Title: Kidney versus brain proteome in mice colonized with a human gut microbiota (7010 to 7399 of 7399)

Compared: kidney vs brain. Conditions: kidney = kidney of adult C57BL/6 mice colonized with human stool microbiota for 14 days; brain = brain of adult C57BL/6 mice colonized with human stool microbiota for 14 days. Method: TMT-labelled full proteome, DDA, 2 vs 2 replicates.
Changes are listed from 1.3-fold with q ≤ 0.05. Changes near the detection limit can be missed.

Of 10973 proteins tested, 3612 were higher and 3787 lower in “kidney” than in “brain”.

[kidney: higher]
Protein yippee-like 2 (Ypel2): 1.3×; Eukaryotic initiation factor 4A-I (Eif4a1): 1.3×; Mitochondrial proton/calcium exchanger protein (Letm1): 1.3×; ATP synthase peripheral stalk subunit b, mitochondrial (Atp5pb): 1.3×; SERPINE1 mRNA-binding protein 1 (Serbp1): 1.3×; Putative RNA polymerase II subunit B1 CTD phosphatase Rpap2 (Rpap2): 1.3×; Leukemia inhibitory factor receptor (Lifr): 1.3×; Protein-L-histidine N-pros-methyltransferase (Mettl9): 1.3×; tRNA N(3)-cytidine methyltransferase METTL2 (Mettl2): 1.3×; Inactive C-alpha-formylglycine-generating enzyme 2 (Sumf2): 1.3×; Neuferricin (Cyb5d2): 1.3×; Eukaryotic translation initiation factor 2 subunit 3, X-linked (Eif2s3x): 1.3×; Exosome RNA helicase MTR4 (Mtrex): 1.3×; Small ribosomal subunit protein eS17 (Rps17): 1.3×; Macrophage scavenger receptor types I and II (Msr1): 1.3×; Sorting nexin-5 (Snx5): 1.3×; Protein scribble homolog (Scrib): 1.3×; Rho-related GTP-binding protein RhoN (Rnd2): 1.3×; [Pyruvate dehydrogenase (acetyl-transferring)] kinase isozyme 2, mitochondrial (Pdk2): 1.3×; DNA-dependent protein kinase catalytic subunit (Prkdc): 1.3×; DEP domain-containing mTOR-interacting protein (Deptor): 1.3×; Poly(A)-specific ribonuclease PARN (Parn): 1.3×; Protein NipSnap homolog 1 (Nipsnap1): 1.3×; Interferon-related developmental regulator 2 (Ifrd2): 1.3×; Zinc finger protein 131 (Znf131): 1.3×; E3 ubiquitin-protein ligase TRIM65 (Trim65): 1.3×; Endoplasmic reticulum transmembrane helix translocase (Atp13a1): 1.3×.
Protein AF-10 (Mllt10): 1.3×; Complement component C1q receptor (Cd93): 1.3×; Mitochondrial inner membrane protease subunit 1 (Immp1l): 1.3×; Mitochondrial genome maintenance exonuclease 1 (Mgme1): 1.3×; Tafazzin (Tafazzin): 1.3×; Putative pre-mRNA-splicing factor ATP-dependent RNA helicase DHX32 (Dhx32): 1.3×; Protein HEXIM1 (Hexim1): 1.3×; Heat shock factor protein 1 (Hsf1): 1.3×; Vascular endothelial growth factor receptor 3 (Flt4): 1.3×; Vacuolar protein sorting-associated protein 54 (Vps54): 1.3×; Protein broad-minded (Tbc1d32): 1.3×; Protein mono-ADP-ribosyltransferase PARP14 (Parp14): 1.3×; Exosome complex component 10 (Exosc10): 1.3×; NF-kappa-B inhibitor epsilon (Nfkbie): 1.3×; Thromboxane-A synthase (Tbxas1): 1.3×; Ubiquinone biosynthesis O-methyltransferase, mitochondrial (Coq3): 1.3×; Leydig cell tumor 10 kDa protein homolog (D8Ertd738e): 1.3×; Phenylalanine--tRNA ligase alpha subunit (Farsa): 1.3×; Helicase-like transcription factor (Hltf): 1.3×; Eukaryotic translation initiation factor 3 subunit M (Eif3m): 1.3×; Glutamine and serine-rich protein 1 (Qser1): 1.3×; AP-4 complex subunit epsilon-1 (Ap4e1): 1.3×; MHC class II regulatory factor RFX1 (Rfx1): 1.3×; NADH dehydrogenase [ubiquinone] 1 beta subcomplex subunit 4 (Ndufb4): 1.3×; Protein FAM76B (Fam76b): 1.3×; Myeloid-derived growth factor (Mydgf): 1.3×; Double-strand-break repair protein rad21 homolog (Rad21): 1.3×.
Polyadenylate-binding protein (Pabpc2): 1.3×; Phosphatidylinositol-3,5-bisphosphate 3-phosphatase MTMR14 (Mtmr14): 1.3×; Sorting and assembly machinery component 50 homolog (Samm50): 1.3×; Hexokinase-2 (Hk2): 1.3×; Probable ATP-dependent RNA helicase DDX47 (Ddx47): 1.3×; Golgi phosphoprotein 3 (Golph3): 1.3×; Methionine--tRNA ligase, mitochondrial (Mars2): 1.3×; LEM domain-containing protein 2 (Lemd2): 1.3×; Staphylococcal nuclease domain-containing protein 1 (Snd1): 1.3×; Cytochrome P450 2U1 (Cyp2u1): 1.3×; Steroid receptor RNA activator 1 (Sra1): 1.3×; Predicted gene 4756 (Gm4756): 1.3×; Alanyl-tRNA editing protein Aarsd1 (Aarsd1): 1.3×; Poly(A) RNA polymerase, mitochondrial (Mtpap): 1.3×; AP-5 complex subunit beta-1 (Ap5b1): 1.3×; Replication factor C subunit 5 (Rfc5): 1.3×; Plastin-3 (Pls3): 1.3×; Probable ubiquitin carboxyl-terminal hydrolase MINDY-4 (Mindy4): 1.3×; Cytochrome c, testis-specific (Cyct): 1.3×; RNA-binding protein 24 (Rbm24): 1.3×; Protein C19orf12 homolog (Q8WUR0): 1.3×; Alpha-taxilin (Txlna): 1.3×; Iron-sulfur clusters transporter ABCB7, mitochondrial (Abcb7): 1.3×; Dihydroorotate dehydrogenase (quinone), mitochondrial (Dhodh): 1.3×; Syncollin (Sycn): 1.3×; MIF4G domain-containing protein (Mif4gd): 1.3×; Iron-sulfur cluster transfer protein NUBPL (Nubpl): 1.3×.
Dynein regulatory complex protein 8 (Efcab2): 1.3×; Muscleblind-like protein 1 (Mbnl1): 1.3×; Transcription initiation factor TFIID subunit 2 (Taf2): 1.3×; Coiled-coil domain-containing protein 40 (Ccdc40): 1.3×; U3 small nucleolar RNA-interacting protein 2 (Rrp9): 1.3×; Protein odr-4 homolog (Odr4): 1.3×; Thyroid receptor-interacting protein 6 (Trip6): 1.3×; Death-associated protein kinase 2 (Dapk2): 1.3×; Cathepsin S (Ctss): 1.3×; UDP-glucose:glycoprotein glucosyltransferase 1 (Uggt1): 1.3×; Mothers against decapentaplegic homolog 2 (Smad2): 1.3×; cGMP-inhibited 3',5'-cyclic phosphodiesterase 3B (Pde3b): 1.3×; Helicase ARIP4 (Rad54l2): 1.3×; Glutathione S-transferase (Gstp3): 1.3×; Mitochondrial S-adenosylmethionine carrier protein (Slc25a26): 1.3×; Serine/threonine/tyrosine-interacting protein (Styx): 1.3×; F-box only protein 46 (Fbxo46): 1.3×; Myosin-14 (Myh14): 1.3×; Exocyst complex component 3-like protein (Exoc3l1): 1.3×; IgE-binding protein (Iap): 1.3×; USP6 N-terminal-like protein (Usp6nl): 1.3×; Dual specificity protein phosphatase 14 (Dusp14): 1.3×; Zinc finger protein 593 (Znf593): 1.3×; Zinc finger and BTB domain-containing protein 18 (Zbtb18): 1.3×; Nuclear transcription factor, X-box-binding-like 1 (Nfxl1): 1.3×; Replication factor C subunit 2 (Rfc2): 1.3×; Metaxin-2 (Mtx2): 1.3×.

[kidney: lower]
DnaJ homolog subfamily B member 1 (Dnajb1): 1.4×; Regulator of nonsense transcripts 2 (Upf2): 1.4×; Nucleoside diphosphate kinase homolog 7 (Nme7): 1.4×; Fanconi anemia core complex-associated protein 100 (Faap100): 1.4×; RNA ligase 1 (Rlig1): 1.4×; Hematopoietic progenitor cell antigen CD34 (Cd34): 1.4×; 1-phosphatidylinositol 3-phosphate 5-kinase (Pikfyve): 1.4×; Dual serine/threonine and tyrosine protein kinase (Dstyk): 1.4×; Methylosome protein WDR77 (Wdr77): 1.4×; XK-related protein 7 (Xkr7): 1.4×; Protein FAM210B, mitochondrial (Fam210b): 1.4×; N(6)-adenosine-methyltransferase catalytic subunit METTL3 (Mettl3): 1.4×; Phosphatidylethanolamine-binding protein 1 (Pebp1): 1.4×; Adiponectin receptor protein 2 (Adipor2): 1.4×; Trinucleotide repeat-containing gene 6B protein (Tnrc6b): 1.4×; Ribosome biogenesis protein NSA2 homolog (Nsa2): 1.4×; Cell division cycle protein 27 homolog (Cdc27): 1.4×; Multifunctional protein CAD (Cad): 1.4×; Arginyl-tRNA--protein transferase 1 (Ate1): 1.4×; DNA (cytosine-5)-methyltransferase 3A (Dnmt3a): 1.4×; Importin-9 (Ipo9): 1.4×; TRAF family member-associated NF-kappa-B activator (Tank): 1.4×; Transmembrane protein 237 (Tmem237): 1.4×; Ganglioside-induced differentiation-associated protein 2 (Gdap2): 1.4×.
Striatin-3 (Strn3): 1.4×; Ubiquilin-3 (Ubqln3): 1.4×; Ubiquitin-conjugating enzyme E2 Q2 (Ube2q2): 1.4×; Zinc finger MIZ domain-containing protein 2 (Zmiz2): 1.4×; Solute carrier family 25 member 44 (Slc25a44): 1.4×; Tetratricopeptide repeat protein 4 (Ttc4): 1.4×; Nuclear receptor-binding factor 2 (Nrbf2): 1.4×; Exocyst complex component 1 (Exoc1): 1.4×; CDP-diacylglycerol--inositol 3-phosphatidyltransferase (Cdipt): 1.4×; Protein DOP1B (Dop1b): 1.4×; Mutated in colorectal cancers (Mcc): 1.4×; ADP-ribose pyrophosphatase, mitochondrial (Nudt9): 1.4×; Actin-related protein 10 (Actr10): 1.4×; Stabilin-2 (Stab2): 1.4×; Ribosome quality control complex subunit TCF25 (Tcf25): 1.4×; Actin-binding LIM protein 3 (Ablim3): 1.4×; Mitoguardin 2 (Miga2): 1.4×; Protein sprouty homolog 4 (Spry4): 1.4×; Leucine-rich repeat and calponin homology domain-containing protein 1 (Lrch1): 1.4×; RAC-beta serine/threonine-protein kinase (Akt2): 1.4×; Lysosomal phospholipase A and acyltransferase (Pla2g15): 1.4×; Lamin-B2 (Lmnb2): 1.4×; Cytoplasmic polyadenylation element-binding protein 4 (Cpeb4): 1.4×; SUMO-activating enzyme subunit 2 (Uba2): 1.4×.
CTD nuclear envelope phosphatase 1 (Ctdnep1): 1.4×; Kinectin (Ktn1): 1.4×; Pleckstrin homology domain-containing family A member 1 (Plekha1): 1.4×; Early growth response protein 3 (Egr3): 1.4×; Histone acetyltransferase KAT2A (Kat2a): 1.4×; Stonin-2 (Ston2): 1.4×; Cysteine and histidine-rich domain-containing protein 1 (Chordc1): 1.4×; Transferrin receptor protein 1 (Tfrc): 1.4×; BCL-6 corepressor (Bcor): 1.4×; GTPase-activating protein and VPS9 domain-containing protein 1 (Gapvd1): 1.4×; Leucine-rich repeat-containing protein 75A (Lrrc75a): 1.4×; Gamma-butyrobetaine dioxygenase (Bbox1): 1.4×; Zinc finger and BTB domain-containing protein 7A (Zbtb7a): 1.4×; Echinoderm microtubule-associated protein-like 4 (Eml4): 1.4×; Zinc finger protein 407 (Zfp407): 1.4×; CMP-N-acetylneuraminate-beta-1,4-galactoside alpha-2,3-sialyltransferase (St3gal3): 1.4×; Chromosome alignment-maintaining phosphoprotein 1 (Champ1): 1.4×; Asparagine--tRNA ligase, cytoplasmic (Nars1): 1.4×; D-ribitol-5-phosphate cytidylyltransferase (Crppa): 1.4×; Nephrocystin-4 (Nphp4): 1.4×; Testis-expressed protein 2 (Tex2): 1.4×; Protein fem-1 homolog A-A (Fem1aa): 1.4×; Trafficking protein particle complex subunit 4 (Trappc4): 1.4×; LYR motif-containing protein 1 (Lyrm1): 1.4×.
FYVE, RhoGEF and PH domain-containing protein 2 (Fgd2): 1.4×; Nuclear protein MDM1 (Mdm1): 1.4×; Protein kinase C delta type (Prkcd): 1.4×; Elongator complex protein 3 (Elp3): 1.4×; Exocyst complex component 4 (Exoc4): 1.4×; Suppressor of cytokine signaling 6 (Socs6): 1.4×; Tudor-interacting repair regulator protein (Nudt16l1): 1.4×; Signal transducer and activator of transcription 2 (Stat2): 1.4×; Protein capicua homolog (Cic): 1.4×; SEC14-like protein 1 (Sec14l1): 1.4×; Cysteine and glycine-rich protein 1 (Csrp1): 1.4×; Putative E3 ubiquitin-protein ligase UNKL (Unkl): 1.4×; Ras-related protein Rab-21 (Rab21): 1.4×; F-box only protein 25 (Fbxo25): 1.4×; Small ubiquitin-related modifier 3 (Sumo3): 1.4×; TBC1 domain family member 8 (Tbc1d8): 1.4×; Tumor protein D53 (Tpd52l1): 1.4×; Pogo transposable element with ZNF domain (Pogz): 1.4×; YY1-associated factor 2 (Yaf2): 1.4×; Vacuolar protein sorting-associated protein 18 homolog (Vps18): 1.4×; Serine/Arginine-related protein 53 (Rsrc1): 1.4×; Adapter molecule crk (Crk): 1.4×; Armadillo-like helical domain-containing protein 3 (Armh3): 1.4×; Zinc finger CCCH domain-containing protein 4 (Zc3h4): 1.3×.
Transcription intermediary factor 1-beta (Trim28): 1.3×; Sphingomyelin synthase-related protein 1 (Samd8): 1.3×; Rho guanine nucleotide exchange factor 6 (Arhgef6): 1.3×; Transmembrane protein 200B (Tmem200b): 1.3×; Geranylgeranyl transferase type-2 subunit beta (Rabggtb): 1.3×; Xyloside xylosyltransferase 1 (Xxylt1): 1.3×; Angiopoietin-1 (Angpt1): 1.3×; NF-kappa-B-repressing factor (Nkrf): 1.3×; Cyclic AMP-dependent transcription factor ATF-2 (Atf2): 1.3×; Membrane-associated progesterone receptor component 1 (Pgrmc1): 1.3×; Serine/threonine-protein kinase mTOR (Mtor): 1.3×; STAM-binding protein (Stambp): 1.3×; Aspartate aminotransferase, mitochondrial (Got2): 1.3×; Forkhead box protein P1 (Foxp1): 1.3×; Inhibitor of growth protein 3 (Ing3): 1.3×; E3 ubiquitin-protein ligase RNF130 (Rnf130): 1.3×; High mobility group protein HMG-I/HMG-Y (Hmga1): 1.3×; N-acetylneuraminate (7)9-O-acetyltransferase (Casd1): 1.3×; Neuroendocrine protein 7B2 (Scg5): 1.3×; RCC1 and BTB domain-containing protein 1 (Rcbtb1): 1.3×; Zinc finger and BTB domain-containing 16 (Zbtb16): 1.3×; Signal peptide, CUB and EGF-like domain-containing protein 3 (Scube3): 1.3×; SPRY domain-containing 3 (Spryd3): 1.3×; Choline transporter-like protein 2 (Slc44a2): 1.3×.
COP9 signalosome complex subunit 4 (Cops4): 1.3×; E3 ubiquitin-protein ligase TRIM62 (Trim62): 1.3×; Zinc finger FYVE domain-containing protein (Zfyve9): 1.3×; NHS-like protein 1 (Nhsl1): 1.3×; R3H and coiled-coil domain-containing protein 1 (R3hcc1): 1.3×; Protein KHNYN (Khnyn): 1.3×; SH2/SH3 adapter protein Nck1 (Nck1): 1.3×; Calsyntenin-2 (Clstn2): 1.3×; Proline-rich protein 3 (Prr3): 1.3×; Coiled-coil domain-containing protein 30 (Ccdc30): 1.3×; Oxysterol-binding protein-related protein 10 (Osbpl10): 1.3×; Phosphomevalonate kinase (Pmvk): 1.3×; E3 ubiquitin-protein ligase TRIM13 (Trim13): 1.3×; Disintegrin and metalloproteinase domain-containing protein 9 (Adam9): 1.3×; Upstream stimulatory factor 2 (Usf2): 1.3×; Magnesium transporter MRS2 homolog, mitochondrial (Mrs2): 1.3×; 1-phosphatidylinositol 4,5-bisphosphate phosphodiesterase delta-3 (Plcd3): 1.3×; E3 ubiquitin-protein ligase KCMF1 (Kcmf1): 1.3×; FRY-like transcription coactivator (Fryl): 1.3×; Guanylate cyclase soluble subunit alpha-1 (Gucy1a1): 1.3×; Echinoderm microtubule-associated protein-like 5 (Eml5): 1.3×; Ephrin type-A receptor 6 (Epha6): 1.3×; Heterogeneous nuclear ribonucleoprotein A3 (Hnrnpa3): 1.3×; DDB1- and CUL4-associated factor 5 (Dcaf5): 1.3×.
Tyrosine-protein kinase JAK1 (Jak1): 1.3×; Protein FAM185A (Fam185a): 1.3×; Ligand-dependent nuclear receptor-interacting factor 1 (Lrif1): 1.3×; Ubiquitin carboxyl-terminal hydrolase MINDY-2 (Mindy2): 1.3×; Transforming growth factor-beta receptor-associated protein 1 (Tgfbrap1): 1.3×; RalA-binding protein 1 (Ralbp1): 1.3×; Carbonic anhydrase 4 (Ca4): 1.3×; DNA topoisomerase 2-binding protein 1 (Topbp1): 1.3×; WD repeat domain phosphoinositide-interacting protein 2 (Wipi2): 1.3×; GTP-binding protein 1 (Gtpbp1): 1.3×; Protein DPCD (Dpcd): 1.3×; Up-regulator of cell proliferation (Urgcp): 1.3×; Tro protein (Tro): 1.3×; Cleavage and polyadenylation specificity factor subunit 5 (Nudt21): 1.3×; 40S small subunit processome assembly factor 1 (Fsaf1): 1.3×; Unconventional myosin-XVIIIa (Myo18a): 1.3×; Glutathione S-transferase Mu 5 (Gstm5): 1.3×; Nucleus accumbens-associated protein 1 (Nacc1): 1.3×; Protein FAM98B (Fam98b): 1.3×; Hsp90 co-chaperone Cdc37-like 1 (Cdc37l1): 1.3×; Phosphoribosyl pyrophosphate synthase-associated protein 1 (Prpsap1): 1.3×; Cytoplasmic dynein 2 intermediate chain 2 (Dync2i2): 1.3×; Cyclic AMP-responsive element-binding protein 3-like protein 3 (Creb3l3): 1.3×; Sialidase-2 (Neu2): 1.3×.
F-box/SPRY domain-containing protein 1 (Fbxo45): 1.3×; Ribosomal protein S6 kinase alpha-1 (Rps6ka1): 1.3×; Sorting nexin-13 (Snx13): 1.3×; G patch domain-containing protein 11 (Gpatch11): 1.3×; Rab5 GDP/GTP exchange factor (Rabgef1): 1.3×; Homeobox protein engrailed-2 (En2): 1.3×; Acyl-coenzyme A thioesterase 11 (Acot11): 1.3×; Mothers against decapentaplegic homolog 1 (Smad1): 1.3×; N-terminal amino-acid N(alpha)-acetyltransferase NatA (Naa12): 1.3×; Dynamin-like GTPase OPA1, mitochondrial (Opa1): 1.3×; RNA polymerase-associated protein RTF1 homolog (Rtf1): 1.3×; Transmembrane protein 231 (Tmem231): 1.3×; Zinc finger SWIM domain-containing protein 8 (Zswim8): 1.3×; PDZ domain-containing protein GIPC1 (Gipc1): 1.3×; Talin-2 (Tln2): 1.3×; Integrin alpha-V (Itgav): 1.3×; Pyruvate dehydrogenase protein X component, mitochondrial (Pdhx): 1.3×; Phosphatidate cytidylyltransferase, mitochondrial (Tamm41): 1.3×; Type 2 phosphatidylinositol 4,5-bisphosphate 4-phosphatase (Pip4p2): 1.3×; Zinc finger MYM-type protein 2 (Zmym2): 1.3×; Thymocyte nuclear protein 1 (Thyn1): 1.3×; Trafficking protein particle complex subunit 2-like protein (Trappc2l): 1.3×; Ubiquitin-ribosomal protein eS31 fusion protein (Rps27a): 1.3×; E3 ubiquitin-protein ligase SIAH1A (Siah1a): 1.3×.
Zinc finger and SCAN domain-containing 18 (Zscan18): 1.3×; Early estrogen-induced gene 1 protein (Eeig1): 1.3×; Decreased expression in renal and prostate cancer protein (Derpc): 1.3×; Ethanolamine kinase 2 (Etnk2): 1.3×; Vacuolar protein sorting-associated protein 11 homolog (Vps11): 1.3×; LIM and SH3 domain protein 1 (Lasp1): 1.3×; D-glucuronyl C5-epimerase (Glce): 1.3×; WW domain-containing oxidoreductase (Wwox): 1.3×; Exocyst complex component 3 (Exoc3): 1.3×; DNA repair protein SWI5 homolog (Swi5): 1.3×; SEC14 domain and spectrin repeat-containing protein 1 (Sestd1): 1.3×; Glycosyltransferase 1 domain-containing protein 1 (Glt1d1): 1.3×; Autism susceptibility gene 2 protein homolog (Auts2): 1.3×; Serpin B6 (Serpinb6): 1.3×; Ankyrin repeat domain-containing protein SOWAHB (Sowahb): 1.3×; URB2 ribosome biogenesis 2 homolog (S. cerevisiae) (Urb2): 1.3×; Craniofacial development protein 1 (Cfdp1): 1.3×; DNA methyltransferase 1-associated protein 1 (Dmap1): 1.3×; Beta-1,3-galactosyltransferase 6 (B3galt6): 1.3×; NADH-cytochrome b5 reductase 1 (Cyb5r1): 1.3×; Thyroid hormone receptor-associated protein 3 (Thrap3): 1.3×; Kelch-like protein 26 (Klhl26): 1.3×; Multiple PDZ domain protein (Mpdz): 1.3×; Epsilon-sarcoglycan (Sgce): 1.3×.
E3 ubiquitin-protein ligase Praja-1 (Pja1): 1.3×; G protein-coupled receptor kinase 5 (Grk5): 1.3×; Medium-chain acyl-CoA ligase ACSF2, mitochondrial (Acsf2): 1.3×; THUMP domain-containing protein 1 (Thumpd1): 1.3×; Integrin alpha-4 (Itga4): 1.3×; GPI-anchor transamidase component PIGT (Pigt): 1.3×; NudC domain-containing protein 2 (Nudcd2): 1.3×; U7 snRNA-associated Sm-like protein LSm11 (Lsm11): 1.3×; Protein LSM14 homolog A (Lsm14a): 1.3×; Vacuolar fusion protein MON1 homolog A (Mon1a): 1.3×; Uncharacterized protein C19orf47 homolog (Q8R3Y5): 1.3×; KxDL motif-containing protein 1 (Kxd1): 1.3×; Protein argonaute-3 (Ago3): 1.3×; Gamma-tubulin complex component 5 (Tubgcp5): 1.3×; Zinc finger protein 704 (Znf704): 1.3×; Prospero homeobox protein 1 (Prox1): 1.3×; Inositol hexakisphosphate and diphosphoinositol-pentakisphosphate kinase 2 (Ppip5k2): 1.3×; Centrosomal protein of 120 kDa (Cep120): 1.3×; Forkhead box protein K1 (Foxk1): 1.3×; Glucose-induced degradation protein 4 homolog (Gid4): 1.3×; Enhancer of mRNA-decapping protein 3 (Edc3): 1.3×; Ubiquitin carboxyl-terminal hydrolase isozyme L3 (Uchl3): 1.3×; NEDD4-binding protein 3 (N4bp3): 1.3×; Zinc finger protein 668 (Znf668): 1.3×.
rRNA N(6)-adenosine-methyltransferase METTL5 (Mettl5): 1.3×; Rho GTPase-activating protein 31 (Arhgap31): 1.3×; Ran GTPase-activating protein 1 (Rangap1): 1.3×; Tumor necrosis factor receptor superfamily member 21 (Tnfrsf21): 1.3×; V-type proton ATPase catalytic subunit A (Atp6v1a): 1.3×; Nuclear cap-binding protein subunit 3 (Ncbp3): 1.3×; Gem-associated protein 5 (Gemin5): 1.3×; CKLF-like MARVEL transmembrane domain-containing protein 4 (Cmtm4): 1.3×; Proline-rich 14-like (Prr14l): 1.3×; Cyclin-Y-like protein 1 (Ccnyl1): 1.3×; Serine/threonine-protein phosphatase 2A 56 kDa regulatory subunit alpha isoform (Ppp2r5a): 1.3×; V-type proton ATPase subunit D (Atp6v1d): 1.3×; Exophilin-5 (Exph5): 1.3×; Lymphatic vessel endothelial hyaluronic acid receptor 1 (Lyve1): 1.3×; Elongin-B (Elob): 1.3×; Ephrin type-A receptor 5 (Epha5): 1.3×; Rho guanine nucleotide exchange factor 17 (Arhgef17): 1.3×; Vacuolar ATPase assembly protein VMA12 (Vma12): 1.3×; m7GpppN-mRNA hydrolase (Dcp2): 1.3×; Enhancer of polycomb homolog 2 (Epc2): 1.3×; Hemicentin-1 (Hmcn1): 1.3×; Forkhead box protein O3 (Foxo3): 1.3×; EEIG family member 2 (Eeig2): 1.3×; Actin-related protein 3 (Actr3): 1.3×.
Sterol regulatory element-binding protein cleavage-activating protein (Scap): 1.3×; Transducin-like enhancer protein 1 (Tle1): 1.3×; Iron-sulfur cluster assembly 1 homolog, mitochondrial (Isca1): 1.3×; Ubiquitin carboxyl-terminal hydrolase 21 (Usp21): 1.3×; Cell division cycle protein 16 homolog (Cdc16): 1.3×; Trafficking protein particle complex subunit 5 (Trappc5): 1.3×; Inhibitor of nuclear factor kappa-B kinase subunit epsilon (Ikbke): 1.3×; Abscission/NoCut checkpoint regulator (Zfyve19): 1.3×; Phospholipid transfer protein C2CD2L (C2cd2l): 1.3×; Exonuclease 3'-5' domain-containing protein 2 (Exd2): 1.3×; Armadillo repeat-containing X-linked protein 1 (Armcx1): 1.3×; DNA-directed RNA polymerase II subunit RPB9 (Polr2i): 1.3×; CD109 antigen (Cd109): 1.3×; ADP-ribosylation factor-like protein 10 (Arl10): 1.3×; Tyrosine-protein phosphatase non-receptor type 23 (Ptpn23): 1.3×; Phosphatidylglycerophosphatase and protein-tyrosine phosphatase 1 (Ptpmt1): 1.3×; Zinc finger protein 729a (Zfp729a): 1.3×; Autophagy-related protein 16-1 (Atg16l1): 1.3×.